**N-Butyrylphenylalanine**

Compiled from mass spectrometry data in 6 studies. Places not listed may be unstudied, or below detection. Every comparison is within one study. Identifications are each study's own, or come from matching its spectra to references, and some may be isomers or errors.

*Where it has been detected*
- feces (Homo sapiens)	1 study
- cecum (Mus musculus)	1 study
- colon mucosa (Mus musculus)	1 study
- stomach contents (Mus musculus)	1 study
- cecal contents (Mus musculus)	1 study
- colon contents (Mus musculus)	1 study
- rumen fluid (Ovis aries)	1 study
- feces (microbial community with Homo sapiens)	1 study